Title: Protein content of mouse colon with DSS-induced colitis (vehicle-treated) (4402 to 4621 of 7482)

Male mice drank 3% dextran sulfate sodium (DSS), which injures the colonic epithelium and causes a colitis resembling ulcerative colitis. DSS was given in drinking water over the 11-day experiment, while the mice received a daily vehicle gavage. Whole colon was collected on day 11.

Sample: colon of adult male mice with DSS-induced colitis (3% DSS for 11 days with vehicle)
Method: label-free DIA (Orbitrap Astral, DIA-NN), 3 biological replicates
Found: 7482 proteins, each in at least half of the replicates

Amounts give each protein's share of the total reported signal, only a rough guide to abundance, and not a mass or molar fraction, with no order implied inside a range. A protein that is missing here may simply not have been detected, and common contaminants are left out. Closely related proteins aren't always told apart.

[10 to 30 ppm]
2900026A02Rik (RIKEN cDNA 2900026A02 gene) [A0A1B0GR85]; Aak1 (AP2-associated protein kinase 1) [Q3UHJ0]; Ace (Angiotensin-converting enzyme) [P09470]; Acot1 (Acyl-coenzyme A thioesterase 1) [O55137]; Acy3 (N-acyl-aromatic-L-amino acid amidohydrolase (carboxylate-forming)) [Q91XE4]; Adam17 (Disintegrin and metalloproteinase domain-containing protein 17) [Q9Z0F8]; Ak4 (Adenylate kinase 4, mitochondrial) [Q9WUR9]; Anapc4 (Anaphase-promoting complex subunit 4) [Q91W96]; Ank3 (Ankyrin-3) [G5E8K5]; Ankmy2 (Ankyrin repeat and MYND domain-containing protein 2) [Q3TPE9]; Arhgap12 (Rho GTPase-activating protein 12) [Q8C0D4]; Arhgap27 (Rho GTPase-activating protein 27) [A2AB59]; Arid1b (AT-rich interactive domain-containing protein 1B) [E9Q4N7]; Arih2 (E3 ubiquitin-protein ligase ARIH2) [Q9Z1K6]; Asf1a (Histone chaperone ASF1A) [Q9CQE6]; Atp1b2 (Sodium/potassium-transporting ATPase subunit beta-2) [P14231]; Atp8a1 (Phospholipid-transporting ATPase) [A0A0M3HEP7]; Bet1 (BET1 homolog) [O35623]; Bin3 (Bridging integrator 3) [Q9JI08]; Brcc3 (Lys-63-specific deubiquitinase BRCC36) [P46737]; C1qc (Complement C1q subcomponent subunit C) [Q02105]; Ccdc186 (Coiled-coil domain-containing protein 186) [Q8C9S4]; Cd109 (CD109 antigen) [Q8R422]; Cd180 (CD180 antigen) [Q62192]; Cdk11b (Cyclin-dependent kinase 11B) [P24788]; Cep131 (Centrosomal protein of 131 kDa) [Q62036]; Ces2g (Carboxylic ester hydrolase) [E9PV38]; Cfap20 (Cilia- and flagella-associated protein 20) [Q8BTU1].
Cgref1 (Cell growth regulator with EF hand domain protein 1) [Q8R1U2]; Chst4 (Carbohydrate sulfotransferase 4) [Q9R1I1]; Chuk (Inhibitor of nuclear factor kappa-B kinase subunit alpha) [Q60680]; Ciao2a (Cytosolic iron-sulfur assembly component 2A) [Q9DCL2]; Cisd3 (CDGSH iron-sulfur domain-containing protein 3, mitochondrial) [B1AR13]; Cnot3 (CCR4-NOT transcription complex subunit 3) [Q8K0V4]; Commd4 (COMM domain-containing protein 4) [Q9CQ02]; Coq7 (NADPH-dependent 3-demethoxyubiquinone 3-hydroxylase, mitochondrial) [P97478]; Cpn1 (Carboxypeptidase N catalytic chain) [Q9JJN5]; Ctnnal1 (Alpha-catulin) [O88327]; Custos (Protein CUSTOS) [Q3UY34]; Cwc22 (Pre-mRNA-splicing factor CWC22 homolog) [Q8C5N3]; Cyp2c65 (Cytochrome P450, family 2, subfamily c, polypeptide 65) [Q148B1]; Dars2 (Aspartate--tRNA ligase, mitochondrial) [Q8BIP0]; Dbr1 (Lariat debranching enzyme) [Q923B1]; Dcaf11 (DDB1- and CUL4-associated factor 11) [Q91VU6]; Dchs1 (Protocadherin-16) [E9PVD3]; Ddx47 (Probable ATP-dependent RNA helicase DDX47) [Q9CWX9]; Dennd6a (Protein DENND6A) [Q8BH65]; Dgat1 (Diacylglycerol O-acyltransferase 1) [Q9Z2A7]; Dhx29 (ATP-dependent RNA helicase DHX29) [Q6PGC1]; Dnajb12 (DnaJ homolog subfamily B member 12) [Q9QYI4]; Dnase2 (Deoxyribonuclease-2-alpha) [P56542]; Dnttip1 (Deoxynucleotidyltransferase terminal-interacting protein 1) [Q99LB0]; Dock10 (Dedicator of cytokinesis protein 10) [Q8BZN6]; Erbb2 (Receptor tyrosine-protein kinase erbB-2) [P70424]; Evi2b (Protein EVI2B) [Q8VD58]; Exosc10 (Exosome complex component 10) [P56960].
Fam50a (Protein FAM50A) [Q9WV03]; Fam83h (Protein FAM83H) [Q148V8]; Fbxo22 (F-box only protein 22) [Q78JE5]; Fgfr1op2 (FGFR1 oncogene partner 2 homolog) [Q9CRA9]; Fto (Alpha-ketoglutarate-dependent dioxygenase FTO) [Q8BGW1]; Galns (N-acetylgalactosamine-6-sulfatase) [Q571E4]; Gch1 (GTP cyclohydrolase 1) [Q05915]; Ghitm (Growth hormone-inducible transmembrane protein) [Q91VC9]; Gja1 (Gap junction alpha-1 protein) [P23242]; Gpc1 (Glypican-1) [Q9QZF2]; Gpkow (G-patch domain and KOW motifs-containing protein) [Q56A08]; Grcc10 (Protein C10) [O35127]; Gripap1 (GRIP1-associated protein 1) [Q8VD04]; Grtp1 (Growth hormone-regulated TBC protein 1) [Q9D3N8]; Gtf2a1 (Transcription initiation factor IIA subunit 1) [Q99PM3]; Gtf2f1 (General transcription factor IIF subunit 1) [Q3THK3]; Gzmb (Granzyme B(G,H)) [P04187]; Hdac3 (Histone deacetylase 3) [O88895]; Heatr3 (HEAT repeat-containing protein 3) [Q8BQM4]; Hikeshi (Protein Hikeshi) [Q9DD02]; Hmg20a (High mobility group protein 20A) [Q9DC33]; Hpcal4 (Hippocalcin-like protein 4) [Q8BGZ1]; Hspa12b (Heat shock 70 kDa protein 12B) [Q9CZJ2]; Ifit1bl1 (Interferon induced protein with tetratricpeptide repeats 1B like 1) [E9PXF7]; Igf2bp2 (Insulin-like growth factor 2 mRNA-binding protein 2) [Q5SF07]; Ighv1-26 (Immunoglobulin heavy variable 1-26) [A0A075B5V0]; Ighv10-1 (Immunoglobulin heavy variable 10-1) [A0A0B4J1J6]; Il1rap (Interleukin-1 receptor accessory protein) [Q61730].
Ints5 (Integrator complex subunit 5) [Q8CHT3]; Islr (Immunoglobulin superfamily containing leucine-rich repeat protein) [Q6GU68]; Jagn1 (Protein jagunal homolog 1) [Q5XKN4]; Jam3 (Junctional adhesion molecule C) [Q9D8B7]; Kcnab2 (Voltage-gated potassium channel subunit beta-2) [P62482]; Kctd5 (BTB/POZ domain-containing protein KCTD5) [Q8VC57]; Klhdc4 (Kelch domain containing 4) [G3X961]; Lmf1 (Lipase maturation factor 1) [Q3U3R4]; Lrrc75a (Leucine-rich repeat-containing protein 75A) [Q7TSF4]; Lsm14a (Protein LSM14 homolog A) [Q8K2F8]; Lss (Lanosterol synthase) [Q8BLN5]; Lypd8l (EP1) [Q6YI28]; Lyst (Lysosomal trafficking regulator) [G5E8Q0]; Maip1 (m-AAA protease-interacting protein 1, mitochondrial) [Q8BHE8]; Map2k6 (Dual specificity mitogen-activated protein kinase kinase 6) [P70236]; Max (Protein max) [P28574]; Mdn1 (Midasin) [A2ANY6]; Meaf6 (Chromatin modification-related protein MEAF6) [Q2VPQ9]; Mindy3 (Ubiquitin carboxyl-terminal hydrolase MINDY-3) [Q9CV28]; Mlycd (Malonyl-CoA decarboxylase, mitochondrial) [Q99J39]; Mrpl34 (Large ribosomal subunit protein bL34m) [Q99N91]; Mrpl55 (Large ribosomal subunit protein mL55) [Q9CZ83]; Mrps33 (Small ribosomal subunit protein mS33) [Q9D2R8]; Mrps7 (Small ribosomal subunit protein uS7m) [Q80X85]; Mtfr1l (Mitochondrial fission regulator 1-like) [Q9CWE0]; Mtmr2 (Phosphatidylinositol-3,5-bisphosphate 3-phosphatase MTMR2) [Q9Z2D1]; Mtmr9 (Myotubularin-related protein 9) [Q9Z2D0]; Naa35 (N-alpha-acetyltransferase 35, NatC auxiliary subunit) [Q6PHQ8].
Napsa (Napsin-A) [O09043]; Ncapg (Non-SMC condensin I complex, subunit G) [E9PWG6]; Ncor1 (Nuclear receptor corepressor 1) [Q5RIM6]; Ncor2 (Nuclear receptor co-repressor 2) [F8VQL9]; Nek7 (Serine/threonine-protein kinase Nek7) [Q9ES74]; Neu1 (Sialidase-1) [O35657]; Nfia (Nuclear factor 1 A-type) [Q02780]; Nifk (MKI67 FHA domain-interacting nucleolar phosphoprotein) [Q91VE6]; Nol6 (Nucleolar protein 6) [Q8R5K4]; Nosip (Nitric oxide synthase-interacting protein) [Q9D6T0]; Nxn (Nucleoredoxin) [P97346]; Oasl2 (2'-5'-oligoadenylate synthase-like protein 2) [Q9Z2F2]; P01673 (Ig kappa chain V-III region PC 2485/PC 4039); Pacs1 (Phosphofurin acidic cluster sorting protein 1) [Q8K212]; Pbrm1 (Polybromo 1) [D3Z1N4]; Pcdh7 (Protocadherin 7) [E9Q2S0]; Pcif1 (mRNA (2'-O-methyladenosine-N(6)-)-methyltransferase) [P59114]; Pdf (Peptide deformylase, mitochondrial) [S4R2K0]; Pdpk1 (3-phosphoinositide-dependent protein kinase 1) [Q9Z2A0]; Pecr (Peroxisomal trans-2-enoyl-CoA reductase) [Q99MZ7]; Pelo (Protein pelota homolog) [Q80X73]; Phldb1 (Pleckstrin homology-like domain family B member 1) [Q6PDH0]; Pla2g15 (Lysosomal phospholipase A and acyltransferase) [Q8VEB4]; Pla2g7 (Platelet-activating factor acetylhydrolase) [Q60963]; Plch1 (1-phosphatidylinositol 4,5-bisphosphate phosphodiesterase eta-1) [Q4KWH5]; Plscr3 (Phospholipid scramblase 3) [Q9JIZ9]; Polr2g (DNA-directed RNA polymerase II subunit RPB7) [P62488]; Polr2j (DNA-directed RNA polymerase II subunit RPB11) [O08740].
Pon1 (Serum paraoxonase/arylesterase 1) [P52430]; Ppfibp1 (Liprin-beta-1) [Q8C8U0]; Ppm1h (Protein phosphatase 1H) [Q3UYC0]; Ppp1r10 (Serine/threonine-protein phosphatase 1 regulatory subunit 10) [Q80W00]; Prkd2 (Serine/threonine-protein kinase D2) [Q8BZ03]; Prp4k (Serine/threonine-protein kinase PRP4 homolog) [Q61136]; Prpf38a (Pre-mRNA-splicing factor 38A) [Q4FK66]; Prune1 (Exopolyphosphatase PRUNE1) [Q8BIW1]; Ptcd2 (Pentatricopeptide repeat-containing protein 2, mitochondrial) [Q8R3K3]; Ptk6 (Protein-tyrosine kinase 6) [Q64434]; Pvr (Poliovirus receptor) [Q8K094]; Q91WE4 (UPF0729 protein C18orf32 homolog); Q91Z58 (Uncharacterized protein C6orf132 homolog); Qtrt1 (Queuine tRNA-ribosyltransferase catalytic subunit 1) [Q9JMA2]; Rab12 (Ras-related protein Rab-12) [P35283]; Rabggta (Geranylgeranyl transferase type-2 subunit alpha) [Q9JHK4]; Ramac (RNA guanine-N7 methyltransferase activating subunit) [Q9CQY2]; Ranbp3 (RAN binding protein 3) [A0A3B2WCL5]; Raph1 (Ras association (RalGDS/AF-6) and pleckstrin homology domains 1) [F2Z3U3]; Ric8a (Chaperone Ric-8A) [Q3TIR3]; Rraga (Ras-related GTP-binding protein A) [Q80X95]; Rragc (Ras-related GTP-binding protein C) [Q99K70]; Saa3 (Serum amyloid A-3 protein) [P04918]; Saa4 (Serum amyloid A-4 protein) [P31532]; Scaf11 (SR-related CTD-associated factor 11) [E9PZM7]; Sco2 (Protein SCO2 homolog, mitochondrial) [Q8VCL2]; Sdcbp2 (Syntenin-2) [Q99JZ0]; Sephs2 (Selenide, water dikinase 2) [P97364].
Serpind1 (Heparin cofactor 2) [P49182]; Sfr1 (Swi5-dependent recombination DNA repair protein 1 homolog) [Q8BP27]; Sh3bgrl2 (SH3 domain-binding glutamic acid-rich-like protein 2) [Q8BG73]; Shoc2 (Leucine-rich repeat protein SHOC-2) [O88520]; Skap2 (Src kinase-associated phosphoprotein 2) [Q3UND0]; Slc29a1 (Equilibrative nucleoside transporter 1) [Q9JIM1]; Slc35a3 (UDP-N-acetylglucosamine transporter) [E9Q3V2]; Slc66a3 (Solute carrier family 66 member 3) [Q8C6U2]; Snx17 (Sorting nexin-17) [Q8BVL3]; Sorcs2 (VPS10 domain-containing receptor SorCS2) [Q9EPR5]; Sphk2 (Sphingosine kinase 2) [Q9JIA7]; Srd5a3 (Polyprenal reductase) [Q9WUP4]; Ssr2 (Translocon-associated protein subunit beta) [Q9CPW5]; Stard3nl (STARD3 N-terminal-like protein) [Q9DCI3]; Strn4 (Striatin-4) [P58404]; Sts (Steryl-sulfatase) [P50427]; Stx16 (Syntaxin-16) [Q8BVI5]; Sugp1 (SURP and G-patch domain-containing protein 1) [Q8CH02]; Syn1 (Synapsin-1) [O88935]; Syne3 (Nesprin-3) [Q4FZC9]; Syt1 (Synaptotagmin-1) [P46096]; Tagln3 (Transgelin-3) [Q9R1Q8]; Tbc1d13 (TBC1 domain family member 13) [Q8R3D1]; Tbc1d2 (TBC1 domain family member 2A) [B1AVH7]; Tbc1d8b (TBC1 domain family member 8B) [A3KGB4]; Tcaf2 (TRPM8 channel-associated factor 2) [Q921K8]; Tecpr1 (Tectonin beta-propeller repeat-containing protein 1) [Q80VP0]; Tfip11 (Tuftelin-interacting protein 11) [Q9ERA6].
Thoc3 (THO complex subunit 3) [Q8VE80]; Thoc6 (THO complex subunit 6 homolog) [Q5U4D9]; Timm23 (Mitochondrial import inner membrane translocase subunit Tim23) [Q9WTQ8]; Tmem230 (Transmembrane protein 230) [Q8CIB6]; Trappc1 (Trafficking protein particle complex subunit 1) [Q5NCF2]; Trim16 (Tripartite motif-containing protein 16) [Q99PP9]; Ttc9c (Tetratricopeptide repeat protein 9C) [Q810A3]; Tusc3 (Dolichyl-diphosphooligosaccharide--protein glycosyltransferase subunit TUSC3) [Q8BTV1]; Txnip (Thioredoxin-interacting protein) [Q8BG60]; Ube2a (Ubiquitin-conjugating enzyme E2 A) [Q9Z255]; Ube2o ((E3-independent) E2 ubiquitin-conjugating enzyme UBE2O) [Q6ZPJ3]; Ube4b (Ubiquitin conjugation factor E4 B) [Q9ES00]; Vamp2 (Vesicle-associated membrane protein 2) [P63044]; Vps37b (Vacuolar protein sorting-associated protein 37B) [Q8R0J7]; Vsig10 (V-set and immunoglobulin domain-containing protein 10) [D3YX43]; Washc1 (WASH complex subunit 1) [Q8VDD8]; Wdhd1 (WD repeat and HMG-box DNA-binding protein 1) [P59328]; Wiz (Widely-interspaced zinc finger motifs) [F6ZBR8]; Wtap (Pre-mRNA-splicing regulator WTAP) [Q9ER69]; Xrcc1 (DNA repair protein XRCC1) [Q60596]; Yars2 (Tyrosine--tRNA ligase, mitochondrial) [Q8BYL4]; Ythdf2 (YTH domain-containing family protein 2) [Q91YT7]; Zfpl1 (Zinc finger protein-like 1) [Q9DB43]; Zranb2 (Zinc finger Ran-binding domain-containing protein 2) [Q9R020].